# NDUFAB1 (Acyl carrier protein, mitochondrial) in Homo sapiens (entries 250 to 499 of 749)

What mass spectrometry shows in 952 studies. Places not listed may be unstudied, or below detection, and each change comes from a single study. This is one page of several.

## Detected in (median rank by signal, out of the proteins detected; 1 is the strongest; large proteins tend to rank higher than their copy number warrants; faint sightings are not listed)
- type 2 skeletal muscle fibers	no. 860 of 1900 (1 study)
- umbilical vein endothelial cells	no. 1500 of 5600 (4 studies, 990 to 2400)
- A431/CCKBR cells	no. 1200 of 3500 (1 study)
- HGEK-16 gingival keratinocytes (Homo sapiens with Aggregatibacter aphrophilus)	no. 1100 of 3300 (1 study)
- SKOV3-IP1 cells	no. 1600 of 6300 (1 study)
- head and neck squamous cell carcinoma tumor	no. 1900 of 9200 (1 study)
- internal thoracic artery endothelial cells	no. 1100 of 3000 (1 study)
- ovary	no. 1200 of 3600 (2 studies, 1100 to 1300)
- HAP1 cells	no. 1700 of 7100 (9 studies, middle half 880 to 2200)
- subcutaneous adipose tissue	no. 1100 of 3100 (4 studies, 710 to 2300)
- brown adipocytes	no. 1100 of 3100 (1 study)
- KG-1a cells	no. 1600 of 6000 (1 study)
- HEK293T cells	no. 1500 of 5700 (32 studies, middle half 900 to 2000)
- neural stem cells	no. 1900 of 8400 (2 studies, 740 to 3000)
- colorectal tumor	no. 1400 of 5100 (4 studies, 720 to 1600)
- lung endothelial cells	no. 1900 of 8500 (1 study)
- Caco-2 cells	no. 1400 of 4500 (7 studies, 540 to 4000)
- A431 cells	no. 1600 of 6200 (4 studies, 820 to 5500)
- MCF10A cells	no. 1500 of 5600 (7 studies, 690 to 2800)
- skin-derived mast cells	no. 1300 of 4100 (1 study)
- mammary xenograft tumor (Homo sapiens with Mus musculus)	no. 1800 of 8100 (1 study)
- prostate	no. 1000 of 2500 (1 study)
- iPSC-derived retinal pigment epithelium	no. 1800 of 7600 (1 study)
- ACHN cells	no. 1200 of 3400 (1 study)
- Panc 10.05 cells	no. 1500 of 5500 (1 study)
- H4 cells	no. 1500 of 5100 (1 study)
- HGEK-16 gingival keratinocytes	no. 1200 of 3100 (1 study)
- PL-21 cells	no. 1600 of 5700 (1 study)
- THP-1 cells	no. 1500 of 4800 (13 studies, middle half 640 to 1600)
- induced regulatory T cells	no. 1200 of 3500 (1 study)
- SIG-M5 cells	no. 1600 of 5800 (1 study)
- neural progenitor cells	no. 1800 of 7500 (2 studies, 440 to 3200)
- GSC456 glioblastoma stem cells	no. 1800 of 7000 (1 study)
- SD-1 cells	no. 1600 of 5700 (1 study)
- KG-1 cells	no. 1600 of 6000 (1 study)
- coronary artery endothelial cells	no. 1300 of 3900 (4 studies, 860 to 2200)
- U937 cells	no. 1600 of 5400 (6 studies, 700 to 4100)
- HT-1080 cells	no. 1900 of 8200 (3 studies, 1400 to 2800)
- AsPC-1 cells	no. 1400 of 4600 (2 studies, 820 to 2100)
- WM239A cells	no. 1800 of 7200 (1 study)
- cholangiocytes	no. 1800 of 7500 (1 study)
- OCI-AML5 cells	no. 1600 of 5900 (1 study)
- proximal tubular epithelial cells	no. 1700 of 6400 (1 study)
- pluripotent stem cell-derived neurons	no. 1400 of 4100 (1 study)
- aortic endothelial cells	no. 1700 of 6100 (2 studies, 1600 to 1800)
- DLD-1 cells	no. 1400 of 4200 (6 studies, 710 to 3000)
- induced pluripotent stem cells	no. 1900 of 7800 (12 studies, middle half 1500 to 3600)
- MDA-MB-436 cells	no. 880 of 1600 (1 study)
- MV4-11 cells	no. 1700 of 6300 (6 studies, 950 to 4800)
- colon mucosa	no. 1300 of 3700 (4 studies, 1100 to 2200)
- D283 Med cells	no. 2100 of 9600 (1 study)
- RKO cells	no. 1800 of 7000 (5 studies, 500 to 4000)
- iPSC-derived neurons	no. 1900 of 7400 (4 studies, 980 to 2800)
- HEL92.1.7 cells	no. 1700 of 5800 (1 study)
- HCT-15 cells	no. 1700 of 5900 (2 studies, 640 to 2700)
- kidney	no. 1200 of 2700 (8 studies, middle half 540 to 1700)
- JeKo-1 cells	no. 1600 of 5500 (1 study)
- WM-266-4 cells	no. 1100 of 2500 (1 study)
- bone marrow mesenchymal progenitor cells	no. 1300 of 3500 (1 study)
- A549 cells (Homo sapiens with Human adenovirus C serotype 5)	no. 1700 of 5600 (1 study)
- AGS cells	no. 1600 of 5300 (3 studies, 1600 to 2200)
- HT-29 cells	no. 1900 of 7500 (5 studies, 770 to 4100)
- lung	no. 1700 of 5800 (5 studies, 1100 to 4400)
- amniotic fluid cells	no. 1200 of 2700 (1 study)
- A-498 cells	no. 1600 of 5300 (2 studies, 1200 to 2000)
- premotor cortex	no. 1400 of 3700 (1 study)
- iPSC-derived myoblasts	no. 1700 of 5700 (1 study)
- epidermis of skin equivalent	no. 1400 of 3700 (1 study)
- placental villi	no. 1300 of 3200 (1 study)
- bronchial epithelial cells (Homo sapiens with Severe acute respiratory syndrome-related coronavirus)	no. 1700 of 5400 (1 study)
- Caki-1 cells	no. 1300 of 3400 (1 study)
- cancer-associated fibroblasts	no. 1800 of 6400 (1 study)
- HCT116 cells	no. 1700 of 5400 (29 studies, middle half 890 to 2100)
- SK-HEP-1 cells	no. 1400 of 3600 (1 study)
- LP-1 cells	no. 2100 of 8100 (1 study)
- UT-7 cells	no. 1800 of 5900 (1 study)
- kidney tubulointerstitium	no. 1900 of 6800 (1 study)
- activated CD4+ T cells	no. 1400 of 3400 (1 study)
- prostate cancer cells	no. 2100 of 8400 (2 studies, 820 to 3500)
- N/TERT keratinocytes	no. 1600 of 4700 (1 study)
- MRC-5 cells (Homo sapiens with Simian adenovirus Y25 with Severe acute respiratory syndrome coronavirus 2)	no. 1800 of 5900 (1 study)
- gingival fibroblasts (Homo sapiens with Human alphaherpesvirus 1)	no. 1700 of 5200 (1 study)
- skin	no. 1400 of 3700 (5 studies, 940 to 3400)
- breast tumor	no. 1200 of 2800 (2 studies, 1100 to 1400)
- blood platelets	no. 1300 of 3000 (2 studies, 1100 to 1500)
- MRC-5 cells	no. 1800 of 5900 (1 study)
- HGEK-16 gingival keratinocytes (Homo sapiens with Aggregatibacter actinomycetemcomitans)	no. 1400 of 3300 (1 study)
- iPSC-derived podocytes	no. 1400 of 3400 (1 study)
- 1321N1 cells	no. 2500 of 11000 (1 study)
- ACH-3P cells	no. 1200 of 2600 (1 study)
- EA.hy926 cells	no. 2100 of 7900 (2 studies, 1900 to 2400)
- pericytes (Homo sapiens with Human immunodeficiency virus 1 with Severe acute respiratory syndrome coronavirus 2)	no. 1900 of 6500 (1 study)
- HPAC cells	no. 1200 of 2400 (3 studies, 970 to 1400)
- hTERT RPE-1 cells	no. 2100 of 7800 (2 studies, 1500 to 2800)
- triple-negative breast cancer cells	no. 1200 of 2300 (1 study)
- peripheral blood leukemia cells	no. 1800 of 5600 (3 studies, 1400 to 2000)
- breast cell lines	no. 1200 of 2300 (1 study)
- 293T cells	no. 1800 of 5400 (2 studies, 770 to 2800)
- T24 cells	no. 2100 of 7700 (2 studies, 1800 to 2500)
- OPM-2 cells	no. 2200 of 8100 (1 study)
- Mono-Mac-6 cells	no. 1900 of 6000 (1 study)
- MelJuSo cells	no. 1700 of 5000 (2 studies, 740 to 2700)
- MM6 cells	no. 1900 of 5900 (1 study)
- A549-hACE2 cells	no. 2000 of 6700 (1 study)
- enteroids	no. 1900 of 6300 (1 study)
- thyroid gland	no. 1600 of 4100 (2 studies, 1200 to 1900)
- KURAMOCHI cells	no. 1800 of 5100 (1 study)
- kidney cortex	no. 1700 of 4600 (2 studies, 1200 to 2100)
- occipital cortex	no. 1500 of 3800 (1 study)
- A549 cells (Homo sapiens with Severe acute respiratory syndrome coronavirus 2)	no. 1700 of 4500 (3 studies, 1200 to 2800)
- SK-MEL-28 cells	no. 2100 of 7000 (2 studies)
- peripheral blood AML blasts	no. 1800 of 5500 (1 study)
- Capan-2 cells	no. 1200 of 2400 (3 studies, 800 to 1300)
- AML blasts	no. 1800 of 5000 (1 study)
- HCCLM3 cells	no. 1900 of 5800 (1 study)
- adipose-derived stem cells	no. 1400 of 3100 (1 study)
- C1R cells	no. 1200 of 2200 (1 study)
- SiHa cells	no. 960 of 1400 (1 study)
- U2OS cells	no. 2000 of 6400 (15 studies, middle half 1800 to 2600)
- NALM-6 cells	no. 2300 of 8100 (1 study)
- NCI-H23 cells	no. 2000 of 6100 (2 studies, 1700 to 2300)
- A549-hACE2 cells (Homo sapiens with Severe acute respiratory syndrome coronavirus 2)	no. 2100 of 6700 (1 study)
- ME-1 cells	no. 1900 of 5800 (1 study)
- liver sinusoidal endothelial cells	no. 2100 of 6800 (1 study)
- CD4+CCR6+ T cells	no. 1800 of 5000 (1 study)
- pericytes (Homo sapiens with Severe acute respiratory syndrome coronavirus 2)	no. 2100 of 6500 (1 study)
- RPE1 cells	no. 1700 of 4600 (3 studies, 1400 to 3700)
- occipital artery	no. 1700 of 4200 (1 study)
- OCI-AML2 cells	no. 1900 of 5200 (2 studies, 1400 to 2400)
- thymus	no. 1400 of 3100 (1 study)
- NUGC cells	no. 1200 of 2200 (1 study)
- ML-2 cells	no. 2000 of 5800 (1 study)
- prefrontal cortex	no. 1100 of 1600 (3 studies, 410 to 1600)
- adrenal gland	no. 2100 of 6300 (3 studies, 1900 to 5200)
- KGN cells	no. 1700 of 4100 (3 studies, 1600 to 1800)
- hepatic stellate cells	no. 2100 of 6400 (1 study)
- substantia nigra	no. 1500 of 3400 (2 studies, 890 to 2200)
- pancreatic cancer cells	no. 2100 of 6300 (3 studies, 350 to 5000)
- regulatory T cells	no. 1500 of 3100 (1 study)
- WPMY-1 cells	no. 1500 of 3100 (1 study)
- DAOY cells	no. 2000 of 5900 (2 studies, 1300 to 2700)
- medulloblastoma	no. 2300 of 7700 (2 studies, 1300 to 3300)
- BT-474 cells	no. 2100 of 6100 (3 studies, 1900 to 3300)
- skin fibroblasts	no. 1700 of 4000 (4 studies, 1500 to 5300)
- iPS cells	no. 1800 of 4300 (3 studies, 1600 to 2200)
- trigeminal ganglion	no. 1300 of 2300 (1 study)
- CD34+ bone marrow cells	no. 1700 of 4100 (1 study)
- conventional CD4+ T cells	no. 1500 of 3000 (1 study)
- SW480 cells	no. 2400 of 7900 (5 studies, 1900 to 3700)
- GAMG cells	no. 2200 of 7000 (2 studies, 2200 to 2300)
- oocytes	no. 1200 of 1900 (1 study)
- NCI-H929 cells	no. 2500 of 8500 (1 study)
- bone marrow plasma cells	no. 1700 of 3900 (1 study)
- PC-3 cells	no. 2200 of 6600 (8 studies, middle half 1100 to 2700)
- T cells	no. 1600 of 3300 (4 studies, 670 to 1900)
- pheochromocytoma cells	no. 1700 of 3600 (1 study)
- cerebellum	no. 1700 of 3700 (5 studies, 1000 to 2300)
- SK-N-SH cells (Homo sapiens with Severe acute respiratory syndrome coronavirus 2)	no. 1900 of 4600 (1 study)
- H226 cells	no. 1600 of 3100 (1 study)
- ovarian clear cell carcinoma cells	no. 2200 of 6100 (1 study)
- MEL202 R625G-DEG cells	no. 2500 of 7900 (1 study)
- craniopharyngioma	no. 1700 of 3600 (1 study)
- Calu-3 cells	no. 2400 of 7400 (2 studies, 1600 to 3200)
- bronchial epithelial cells	no. 1900 of 4600 (2 studies)
- Hs 578T cells	no. 2100 of 5800 (1 study)
- iPSC-derived astrocytes (Homo sapiens with JC polyomavirus)	no. 2500 of 7600 (1 study)
- OMM2.3 cells	no. 1600 of 3300 (1 study)
- SKM-1 cells	no. 2200 of 6000 (1 study)
- HD-MB03 cells	no. 1900 of 4300 (2 studies, 1200 to 2500)
- monocytes	no. 1700 of 3400 (2 studies, 1100 to 2200)
- frontal lobe	no. 1600 of 3000 (1 study)
- MDA-MB-231 cells	no. 1900 of 4200 (19 studies, middle half 1200 to 2500)
- lung tumor	no. 1700 of 3500 (3 studies, 1400 to 2000)
- GP2d cells	no. 2300 of 6200 (1 study)
- left atrial appendage	no. 1400 of 2200 (1 study)
- primary hepatocytes	no. 2000 of 4900 (3 studies, 450 to 2400)
- kidney tubular epithelial cells	no. 2800 of 9200 (1 study)
- colon	no. 1900 of 4400 (4 studies, 590 to 2600)
- HEK293A cells	no. 1900 of 4400 (1 study)
- HFF-1 cells	no. 2000 of 4700 (4 studies, 1700 to 2700)
- tumor pericytes	no. 2200 of 5600 (1 study)
- MOLT-4 cells	no. 2300 of 6100 (1 study)
- glioblastoma cells	no. 2400 of 6800 (4 studies, 500 to 4300)
- umbilical cord blood	no. 1400 of 2200 (1 study)
- Calu-3 cells (Homo sapiens with Severe acute respiratory syndrome coronavirus 2)	no. 2600 of 7500 (2 studies, 1500 to 3600)
- OCI-AML3 cells	no. 2100 of 5200 (2 studies, 2100 to 2200)
- brain	no. 2100 of 4700 (5 studies, 1600 to 2400)
- LN-18 cells	no. 1400 of 2300 (1 study)
- RS4;11 cells	no. 2300 of 5800 (1 study)
- high-grade glioma	no. 2000 of 4600 (1 study)
- placental villi (Homo sapiens with Zika virus)	no. 1700 of 3200 (1 study)
- MKN45 cells	no. 1500 of 2400 (1 study)
- U251 cells	no. 2300 of 5400 (3 studies, 2200 to 3200)
- MKN cells	no. 1400 of 2200 (1 study)
- HepAD38 cells	no. 2000 of 4400 (1 study)
- SaOS-2 cells	no. 2300 of 5400 (2 studies, 1000 to 3500)
- foreskin fibroblasts	no. 2400 of 6000 (2 studies, 1000 to 3700)
- synovial fibroblasts	no. 2000 of 4100 (2 studies, 470 to 3500)
- iPSC-derived dopaminergic neurons	no. 2900 of 8800 (1 study)
- esophageal epithelium	no. 1600 of 2500 (1 study)
- BJ-5ta cells	no. 2500 of 6400 (1 study)
- SW620 cells	no. 2400 of 5700 (2 studies, 960 to 3700)
- MM.1S cells	no. 2300 of 5600 (6 studies, 390 to 3000)
- tumor interstitial fluid	no. 1500 of 2200 (1 study)
- A549 cells (Homo sapiens with Influenza A virus)	no. 2600 of 7100 (4 studies, 1600 to 4300)
- AC16 cells (Homo sapiens with Severe acute respiratory syndrome coronavirus 2)	no. 2100 of 4400 (1 study)
- HK-2 cells (Homo sapiens with Severe acute respiratory syndrome coronavirus 2)	no. 2100 of 4300 (1 study)
- SNU-423 cells	no. 2500 of 6600 (1 study)
- OVSAHO cells	no. 2200 of 5000 (1 study)
- iPSC-derived midbrain progenitor cells	no. 2600 of 6700 (1 study)
- intrahepatic cholangiocarcinoma cell lines	no. 1600 of 2700 (1 study)
- SNU-C5 cells (Homo sapiens with Escherichia coli)	no. 3000 of 9100 (1 study)
- neural stem cell spheroids	no. 1600 of 2600 (1 study)
- astrocytes (Homo sapiens with Severe acute respiratory syndrome coronavirus 2)	no. 2400 of 5600 (1 study)
- RPTEC/TERT1 cells	no. 1700 of 2700 (1 study)
- astrocytes	no. 2400 of 5600 (1 study)
- H1688 cells	no. 1500 of 2200 (1 study)
- pericytes	no. 2600 of 6500 (1 study)
- adipocytes	no. 2000 of 3700 (2 studies)
- patient-derived glioblastoma cells	no. 2100 of 4100 (1 study)
- HBEC3-KT cells	no. 2200 of 4600 (1 study)
- ovarian tumor	no. 2800 of 7300 (3 studies, 630 to 2900)
- bone marrow mesenchymal stromal cells	no. 2300 of 4800 (2 studies, 1500 to 3100)
- BT-549 cells	no. 2800 of 7000 (3 studies, 1900 to 2900)
- Huh7 cells (Homo sapiens with Severe acute respiratory syndrome coronavirus 2)	no. 2500 of 5900 (2 studies, 2100 to 3000)
- dermal microvascular endothelial cells	no. 2700 of 6700 (2 studies, 1700 to 3700)
- MDA-MB-468 cells	no. 2700 of 6700 (3 studies, 1400 to 3100)
- brainstem	no. 2100 of 4000 (1 study)
- HEL cells	no. 2500 of 5500 (1 study)
- stem cell-derived cardiomyocyte aggregates	no. 2100 of 4000 (1 study)
- endothelial cells	no. 2200 of 4300 (1 study)
- Expi293F cells	no. 2000 of 3400 (1 study)
- A549 cells	no. 2700 of 6300 (18 studies, middle half 980 to 3300)
- BE(2)-C cells	no. 2500 of 5400 (2 studies, 510 to 4500)
- EOL-1 cells	no. 2600 of 5900 (1 study)
- SEM cells	no. 3100 of 8100 (1 study)
- OCI-Ly1 cells	no. 3000 of 7900 (1 study)
- skull bone marrow	no. 2300 of 4300 (1 study)
- sputum	no. 1800 of 2600 (1 study)
- medulla oblongata	no. 1900 of 2900 (1 study)
- 293T cells (Homo sapiens with Severe acute respiratory syndrome coronavirus 2)	no. 3100 of 7600 (1 study)
- skull	no. 2500 of 5100 (1 study)
- RCC4 cells	no. 2800 of 6300 (1 study)
- skin mast cells	no. 1900 of 2900 (1 study)
- platelets	no. 2200 of 3600 (2 studies, 1600 to 2700)
- trophoblast stem cells	no. 2600 of 5200 (2 studies, 2400 to 2800)
- intestinal epithelial cell monolayers	no. 2700 of 5500 (1 study)
- SiHa cells (Homo sapiens with Human papillomavirus type 16)	no. 2300 of 3900 (1 study)
- CD3+ T cells	no. 2000 of 3100 (1 study)
- PSN1 cells	no. 3500 of 8900 (1 study)